SLC38A5, Sodium-coupled neutral amino acid transporter 5, Homo sapiens

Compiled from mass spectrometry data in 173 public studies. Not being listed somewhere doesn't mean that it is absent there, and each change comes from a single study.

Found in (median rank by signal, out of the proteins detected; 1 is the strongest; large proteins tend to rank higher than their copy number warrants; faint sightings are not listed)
* IMR-90 cells — #740 of 7500 (1 study)
* HEL cells — #1200 of 5500 (1 study)
* A431 cells — #1500 of 6200 (4 studies, 1000 to 1700)
* HAP1 cells — #1600 of 7100 (10 studies, middle half 1300 to 2200)
* SW620 cells — #1600 of 6700 (4 studies, 1000 to 3100)
* MOLM-13 cells — #1900 of 6600 (2 studies, 1600 to 2100)
* 2-cell embryo — #1900 of 6100 (1 study)
* MEG-01 cells — #2100 of 7400 (1 study)
* RPMI-8226 cells — #1900 of 6200 (2 studies, 1100 to 2800)
* LM3 cells — #2100 of 5300 (1 study)
* exocrine pancreas — #2300 of 5800 (2 studies, 2200 to 2400)
* germinal vesicle oocytes — #2400 of 6000 (1 study)
* SEM cells — #2800 of 8100 (1 study)
* D283 Med cells — #3100 of 9600 (1 study)
* K562 cells — #2500 of 6200 (19 studies, middle half 1900 to 3600)
* keratinocytes — #2200 of 4500 (2 studies, 1900 to 2600)
* cultured cancer cells — #3100 of 8300 (1 study)
* HepG2 cells — #3000 of 7800 (10 studies, middle half 2400 to 3800)
* HL-60 cells — #2500 of 5500 (4 studies, 1500 to 3600)
* Kasumi-1 cells — #2500 of 5200 (2 studies, 990 to 3900)
* CD4+ T cells — #3000 of 7700 (2 studies, 1500 to 4600)
* N/TERT-1 keratinocytes — #2900 of 6900 (1 study)
* A673 cells — #2800 of 6300 (1 study)
* RKO cells — #2900 of 6500 (6 studies, 1500 to 4100)
* HT-29 cells — #3400 of 8300 (4 studies, 2000 to 4000)
* H460 cells — #3000 of 6500 (1 study)
* PSN1 cells — #3500 of 8900 (1 study)
* KM12SM cells — #3100 of 6700 (1 study)
* OPM-2 cells — #3500 of 8100 (1 study)
* lymphoma cell lines — #3700 of 9100 (1 study)
* SW480 cells — #3400 of 7900 (5 studies, 1400 to 4100)
* SW480 and SW620 cells — #2400 of 3700 (1 study)
* KG-1 cells — #3100 of 6000 (1 study)
* HaCaT cells — #3800 of 9000 (2 studies, 2800 to 4800)
* Jurkat cells — #3700 of 8400 (3 studies, 3400 to 5200)
* OCI-AML3 cells — #2700 of 4300 (1 study)
* MKL-1 cells (Homo sapiens with Merkel cell polyomavirus) — #2600 of 3900 (1 study)
* bronchial epithelial cells — #2500 of 3700 (1 study)
* MM.1S cells — #3400 of 6900 (4 studies, 2400 to 3900)
* SW1463 cells — #3800 of 8600 (1 study)
* SD-1 cells — #3100 of 5700 (1 study)
* MV4-11 cells — #3500 of 7000 (4 studies, 2600 to 4100)
* Ramos cells — #3400 of 6700 (2 studies, 3400 to 3500)
* A1847 cells — #2800 of 4400 (1 study)
* KG-1a cells — #3300 of 6000 (1 study)
* HBEC3-KT cells — #2900 of 4600 (1 study)
* HCT116 cells — #3700 of 7400 (11 studies, middle half 3300 to 4200)
* PLB-985 cells — #3400 of 5900 (1 study)
* exocrine pancreas parenchyma — #3400 of 5900 (1 study)
* PL-21 cells — #3400 of 5700 (1 study)
* THP-1 cells — #3300 of 5500 (4 studies, 1900 to 4400)
* AMO-1 cells — #3300 of 5300 (1 study)
* JeKo-1 cells — #3400 of 5500 (1 study)
* KMS-34 cells — #3100 of 4700 (1 study)
* colorectal cancer organoids — #3600 of 6200 (1 study)
* induced pluripotent stem cells — #4100 of 7800 (9 studies, middle half 3300 to 4800)
* SKM-1 cells — #3600 of 6000 (1 study)
* head and neck squamous cell carcinoma tumor — #4500 of 9200 (1 study)
* vertebra — #3600 of 5700 (1 study)
* SIG-M5 cells — #3600 of 5800 (1 study)
* NB4 cells — #3700 of 6000 (1 study)
* HEL92.1.7 cells — #3800 of 5800 (1 study)
* AML cells — #3900 of 6200 (2 studies, 3600 to 4300)
* LP-1 cells — #4600 of 8100 (1 study)
* HMy2.C1R cells — #4500 of 7700 (1 study)
* soleus muscle — #3900 of 5800 (1 study)
* OCI-AML5 cells — #4000 of 5900 (1 study)
* embryonic stem cells — #4800 of 8300 (2 studies, 3400 to 6200)
* RS4;11 cells — #4100 of 5800 (1 study)
* bone marrow mesenchymal stem cells — #4500 of 7100 (1 study)
* OCI-Ly1 cells — #4800 of 7900 (1 study)
* MIA PaCa-2 cells — #5100 of 8600 (1 study)
* osteosarcoma cells — #4700 of 7100 (1 study)
* kidney tubular epithelial cells — #5400 of 9200 (1 study)
* NALM-6 cells — #5100 of 8100 (1 study)
* osteoblasts — #4800 of 7100 (1 study)
* skin organoid epidermis — #4800 of 7100 (1 study)
* T-REx-293 cells — #5500 of 8900 (1 study)
* NCI-H929 cells — #5500 of 8500 (1 study)
* embryoid bodies — #6200 of 9500 (1 study)

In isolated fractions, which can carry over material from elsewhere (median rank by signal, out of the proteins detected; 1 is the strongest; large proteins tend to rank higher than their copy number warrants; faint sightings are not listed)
* REH cells, cell surface — #26 of 2300 (1 study)
* L363 cells, cell surface — #39 of 3000 (1 study)
* myeloma cell lines, cell surface — #23 of 850 (1 study)
* RPMI 8226 cells, cell surface — #65 of 2900 (2 studies, 60 to 70)
* AMO-1 cells, cell surface — #81 of 2600 (3 studies, 68 to 130)
* RS4;11 cells, cell surface — #88 of 2600 (1 study)
* EBV B lymphoblastoid cells, cell surface — #100 of 2700 (1 study)
* SEM cells, cell surface — #94 of 2400 (1 study)
* BV-173 cells, cell surface — #100 of 2500 (1 study)
* OVCAR-8 cells, cell surface — #75 of 1300 (1 study)
* MM.1S cells, cell surface — #120 of 2900 (1 study)
* B-ALL cell lines, cell surface — #64 of 750 (1 study)
* BJAB cells, cell surface — #79 of 940 (1 study)
* ARH-77 cells, cell surface — #130 of 2500 (1 study)
* TOM-1 cells, cell surface — #130 of 2300 (1 study)
* KOPN-8 cells, cell surface — #210 of 2100 (1 study)
* plasma cells, cell surface — #280 of 3500 (1 study)
* HaCaT cells, cell surface — #160 of 1100 (1 study)
* N/TERT keratinocytes, cell surface — #280 of 2800 (1 study)
* MT-2 cells, extracellular vesicles (Homo sapiens with human T-lymphotropic virus 1) — #130 of 570 (1 study)
* SUP-B15 cells, cell surface — #260 of 2300 (1 study)
* BLaER1 cells, chromatin — #420 of 4800 (1 study)
* PANC-1 cells, cell surface — #290 of 1400 (1 study)
* BEL-1 cells, cell surface — #370 of 2300 (1 study)
* BxPC-3 cells, extracellular vesicles (Homo sapiens with Rattus norvegicus) — #260 of 960 (1 study)
* K562 cells, lysosomes — #550 of 3700 (1 study)
* myeloma plasma cells, cell surface — #500 of 2000 (1 study)
* DOK cells, migrasomes — #540 of 2300 (1 study)
* Kelly cells, plasma membrane — #940 of 3400 (1 study)
* IMR-90 cells, soluble fraction — #1400 of 7100 (1 study)
* Jurkat cells, extracellular vesicles — #1300 of 4600 (1 study)
* cerebral cortex, microvessels — #1800 of 6100 (1 study)

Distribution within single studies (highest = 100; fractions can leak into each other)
* haematopoietic and lymphoid cancer cell lines 100, upper aerodigestive tract cancer cell lines 56, large intestine cancer cell lines 56, bone cancer cell lines 45, down to endometrium cancer cell lines 12
* REH cells cell surface 100, SEM cells cell surface 30, EBV B lymphoblastoid cells cell surface 22, TOM-1 cells cell surface 21, down to BEL-1 cells cell surface 3
* HL-60 cells 100, KG-1 cells 79, SD-1 cells 74, KG-1a cells 67, down to THP-1 cells 11
* TANOUE cells 100, REH cells 84, SEM cells 67, 697 cells 58, down to COG-LL-402h cells 11
* A431 cells 100, K562 cells 60, Jurkat cells 22

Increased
* 3D culture vs 2D adherent culture, control shGFP cells — human A673 Ewing sarcoma cells — 1.4x (n=3)
* EBV infection (2 days) vs uninfected — primary B cells isolated from human peripheral blood and cultured — 12x (n=3)
* EBV infection (4 days) vs uninfected — primary B cells isolated from human peripheral blood and cultured — 15x (n=3)
* EBV infection (7 days) vs uninfected — primary B cells isolated from human peripheral blood and cultured — 10x (n=3)
* EBV infection (14 days) vs uninfected — primary B cells isolated from human peripheral blood and cultured — 9x (n=3)
* EBV infection (28 days) vs uninfected — primary B cells isolated from human peripheral blood and cultured — 8.6x (n=3)
* USP18 knockout vs wild type, both treated with IFN — human HAP1 cells — 1.9x (n=3)
* chloroquine vs untreated — human Hap1 cells — 1.4x (n=2)
* BRG1 knockout after 8 months vs early time point — human HCT116 colorectal cancer cells — 1.5x (n=2)
* day 1 vs day 0 of neuronal differentiation — H9 human embryonic stem cells differentiating into induced neurons by NGN2 induction — 5x (n=2)
* day 2 vs day 0 of neuronal differentiation — H9 human embryonic stem cells differentiating into induced neurons by NGN2 induction — 4.2x (n=2)
* passage 0 vs day 17 of differentiation — human induced pluripotent stem cells differentiated into keratinocytes in culture — quantified only in Passage 0 (n=5)
* erdafitinib-resistant vs parental — human JMSU1 bladder cancer cells — 1.5x (n=3)
* MYLIP knockdown vs non-targeting control — lysosomes isolated by Lyso-IP from human K562 CRISPRi cells (total lysosomal extract) — 1.4x (n=3)
* ATP6V1E1 knockdown vs non-targeting control — lysosomes isolated by Lyso-IP from human K562 CRISPRi cells (total lysosomal extract) — 1.6x (n=3)
* TGF-β for 48 h (samples labelled tgfb_1ug) vs untreated — primary human kidney proximal tubular epithelial cells (hTECs) expanded in culture — 1.3x (n=3)
* squamous cell carcinoma vs adenocarcinoma — early-stage non-small cell lung cancer tumours — 1.5x (n=32)
* stimulation (anti-CD3/CD28, IL-12, IL-18, 18 h) vs IL-2 only — IL-2 expanded human MAIT cells isolated from blood and cultured — 6.2x (n=4)
* KSFM vs MEM culture medium in RWPE-1 cells — human RWPE-1 benign prostate epithelial cells — 2x (n=3)

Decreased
* 22Rv1 prostate cancer cells vs benign RWPE-1 cells, both in MEM — human 22Rv1 prostate cancer cells vs human RWPE-1 benign prostate epithelial cells — quantified only in RWPE-1 MEM (n=3)
* ITM2B knockdown vs control — migrasomes purified from human 786-O renal carcinoma cells — 2.9x (n=3)
* gefitinib (48 h) vs untreated, both with control siRNA — human A431 epidermoid carcinoma cells — 1.9x (n=3)
* TGS1 knockdown vs control shRNA — human acute myeloid leukaemia cells — 1.6x (n=3)
* 24 h after induction vs uninduced, both DMSO vehicle — chromatin fraction of human BLaER1 cells — 1.9x (n=3)
* interferon gamma vs untreated — cultured human brain endothelial cells — 4.5x (n=3)
* cortical organoids (IDMA medium) vs undifferentiated iPSCs — 10-week cortical organoids differentiated from human induced pluripotent stem cells vs human induced pluripotent stem cells (UCLiOO017-A-1 line) — quantified only in iPSC (n=3)
* covalent PIN1 inhibitor CL71 vs DMSO — cultured human cells — 1.4x (n=2)
* covalent PIN1 inhibitor CL74 vs DMSO — cultured human cells — 1.3x (n=2)
* embryoid body differentiation vs undifferentiated stem cells — embryoid bodies differentiated from human H9 embryonic stem cells vs human H9 embryonic stem cells — 3.1x (n=3)
* embryoid body differentiation vs undifferentiated stem cells — embryoid bodies differentiated from human HS980 embryonic stem cells vs human HS980 embryonic stem cells — 3.4x (n=3)
* orthochromatic stage vs polychromatophilic stage — FACS-sorted erythroid cells from in vitro differentiation of human CD34+ hematopoietic stem and progenitor cells — 1.8x (n=4)
* neoplastic parenchyma vs histologically healthy acinar parenchyma — microdissected parenchymal regions of pancreas from pancreatic ductal adenocarcinoma patients — 13x (n=9)
* NAA30 knockout vs wild type — human HAP1 cells — 8.3x (n=4)
* NAA35 knockout vs wild type — human HAP1 cells — 3.9x (n=4)
* NAA38 knockout vs wild type — human HAP1 cells — 7.7x (n=4)
* venetoclax-azacitidine resistant subline vs parental — human HL-60 acute myeloid leukemia cells — 3.5x (n=4)
* PHD2 and GSTP1 double knockout vs control — human HT29 colorectal cancer cells — 1.5x (n=3)
* replicative senescent vs proliferative — NP-40-soluble fraction of human IMR90 lung fibroblasts — 2.5x (n=4)
* replicative senescent vs proliferative, both ATP-supplemented — NP-40-soluble fraction of human IMR90 lung fibroblasts — 2.8x (n=4)
* replicative senescent vs proliferative — total lysate of human IMR90 lung fibroblasts — 3.4x (n=4)
* Inflachromene (5 days) vs untreated — proliferative early-passage human IMR90 lung fibroblasts — 2x (n=3)
* serum starvation (0.01% FBS, 1 day) vs complete medium — proliferative early-passage human IMR90 lung fibroblasts — 2.6x (n=3)
* replicative senescent vs proliferative cells — human IMR90 lung fibroblasts — 2.5x (n=4)
* replicative senescence vs proliferative cells — human IMR90 lung fibroblasts — 5.1x (n=4)
* replicative senescence vs proliferative — human IMR90 lung fibroblasts — 5.2x (n=4)
* Ngn2-induced neurons (18 days) vs hiPSCs — human hiPSC-derived Ngn2-induced neurons vs human hiPSCs — 43x (n=2)
* day 4 vs day 0 of neuronal differentiation — H9 human embryonic stem cells differentiating into induced neurons by NGN2 induction — 2.3x (n=2)
* day 6 vs day 0 of neuronal differentiation — H9 human embryonic stem cells differentiating into induced neurons by NGN2 induction — 5x (n=2)
* day 8 vs day 0 of neuronal differentiation — H9 human embryonic stem cells differentiating into induced neurons by NGN2 induction — 6.4x (n=2)
* day 10 vs day 0 of neuronal differentiation — H9 human embryonic stem cells differentiating into induced neurons by NGN2 induction — 6.4x (n=2)
* day 12 vs day 0 of neuronal differentiation — H9 human embryonic stem cells differentiating into induced neurons by NGN2 induction — 6.8x (n=2)
* day 7 of neuronal induction vs undifferentiated iPSCs — human iPSC-derived cells carrying doxycycline-inducible NGN2, cultured feeder-free — quantified only in iPSC (n=3)
* day 14 of neuronal induction vs undifferentiated iPSCs — human iPSC-derived cells carrying doxycycline-inducible NGN2, cultured feeder-free — quantified only in iPSC (n=3)
* day 17 of differentiation vs day 0 — human induced pluripotent stem cells differentiated into keratinocytes in culture — quantified only in Day 0 (n=5)
* PMA vs untreated, in SNORD127-inactivated cells — human K562 cells with SNORD127 gene inactivated — 2.2x (n=3)
* PMA vs untreated, in SNORD98-inactivated cells — human K562 cells with SNORD98 gene inactivated — 2.3x (n=4)
* PMA vs untreated, in SNORD91A-inactivated cells — human K562 cells with SNORD91A gene inactivated — 3.1x (n=4)
* imatinib vs untreated in K562 — human K562 chronic myeloid leukemia cells and their imatinib-resistant derivative ImR — 1.7x (n=4)
* LNCaP prostate cancer cells vs benign RWPE-1 cells, both in MEM — human LNCaP prostate cancer cells vs human RWPE-1 benign prostate epithelial cells — quantified only in RWPE-1 MEM (n=3)
* day 15 of differentiation vs day 0, wild type — human LUHMES cells differentiated towards neurons in culture — quantified only in WT day 0 (n=3)
* dexamethasone plus spironolactone 10 µM vs solvent control — human MM1.S multiple myeloma cells — 2.6x (n=4)
* 100 nM crenolanib vs DMSO control — extracellular vesicles secreted by human MOLM-14 acute myeloid leukemia cells — 2.6x (n=3)
* 10 nM crenolanib plus 50 nM HPI-1 vs DMSO control — extracellular vesicles secreted by human MOLM-14 acute myeloid leukemia cells — 2x (n=3)
* PC3 prostate cancer cells vs benign RWPE-1 cells, both in MEM — human PC3 prostate cancer cells vs human RWPE-1 benign prostate epithelial cells — quantified only in RWPE-1 MEM (n=3)
* JNJ-64619178 plus indisulam (96 h) vs DMSO — human PSN1 pancreatic cancer cells — 1.7x (n=8)
* CTCF degradation by IAA (24 h) vs untreated — human SEM B-cell acute lymphoblastic leukemia cells carrying an auxin-inducible degron on CTCF — 1.5x (n=3)
* CTCF degradation by IAA (48 h) vs untreated — human SEM B-cell acute lymphoblastic leukemia cells carrying an auxin-inducible degron on CTCF — 2.3x (n=3)
* hypoxia vs normoxia, both at pH 6.4 — human SW1222 colorectal cancer cells — 3x (n=3)
* acidic pH 6.4 vs pH 7.4, both in hypoxia — human SW1222 colorectal cancer cells — 3.3x (n=3)
* U266 EVs vs MM.1s EVs — extracellular vesicles from human U266 multiple myeloma cells vs extracellular vesicles from human MM.1s multiple myeloma cells — quantified only in MM.1s EVs (n=3)

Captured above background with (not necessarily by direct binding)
* 2E7 antibody pull-down vs control IgG pull-down, both with in situ crosslinking — antibody pull-downs from live cultured human cells — quantified only in 2E7 crosslinked (n=2)
* wild-type envelope pull-down vs control pull-down — anti-FLAG pull-downs from human HaCaT keratinocytes expressing FLAG-tagged dengue virus envelope protein — 6.1x (n=3)
* E273T envelope pull-down vs control pull-down — anti-FLAG pull-downs from human HaCaT keratinocytes expressing FLAG-tagged dengue virus envelope protein — 12x (n=3)
* Cav-1 pull-down vs IgG isotype control pull-down — anti-Cav-1 pull-downs from human XG-21 myeloma cells vs anti-IgG isotype control pull-downs from human XG-21 myeloma cells — 12x (n=5)

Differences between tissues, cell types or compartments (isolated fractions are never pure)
* exomeres vs extracellular vesicle pellet, 2D culture — conditioned medium of human DiFi colorectal cancer cells — quantified only in EV pellet 2D (n=3)
* supermeres vs extracellular vesicle pellet, 2D culture — conditioned medium of human DiFi colorectal cancer cells — quantified only in EV pellet 2D (n=3)
* HCT116 vs HCT15 cells, both with BSA vehicle — Homo sapiens — quantified only in HCT116 BSA (n=6)
* hiPS cells vs HEK293 cells, both carrying inducible KRAB-dCas9 — Homo sapiens — quantified only in inducible CRISPRi hiPSC (n=3)
* 30,000 g pellet vs 10,000 g pellet — extracellular vesicles from conditioned medium of human Jurkat cells — 1.8x higher (n=3)
* 100,000 g pellet vs 10,000 g pellet — extracellular vesicles from conditioned medium of human Jurkat cells — 3x higher (n=3)
* islets vs exocrine tissue, non-pregnant — Homo sapiens — 3.6x lower (n=6)
* small extracellular vesicles vs cell lysate — human SW480 colorectal cancer cells — quantified only in SW480 sEV (n=3)
* large extracellular vesicles vs cell lysate — human SW480 colorectal cancer cells — quantified only in SW480 lEV (n=3)
* small extracellular vesicles vs cell lysate — human SW620 colorectal cancer cells — quantified only in SW620 sEV (n=3)
* large extracellular vesicles vs cell lysate — human SW620 colorectal cancer cells — quantified only in SW620 lEV (n=3)
* small membrane-bound remnants vs cell lysate — human SW620 colorectal cancer cells — quantified only in SW620 sMB-R (n=3)

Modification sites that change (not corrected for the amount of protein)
* Y19 phosphorylation (Q8WUX1): regorafenib, selumetinib, vemurafenib and GDC-0994 combination vs vehicle — human SW620 colorectal carcinoma cells — 1.8x higher (n=2)
* Y19 tyrosine phosphorylation (Q8WUX1): CSK inhibitor (15 min) vs DMSO — human TMD8 B-cell lymphoma cells — 2x higher (n=3)
* Y19 tyrosine phosphorylation (Q8WUX1): CSK inhibitor (120 min) vs DMSO — human TMD8 B-cell lymphoma cells — 5.6x higher (n=3)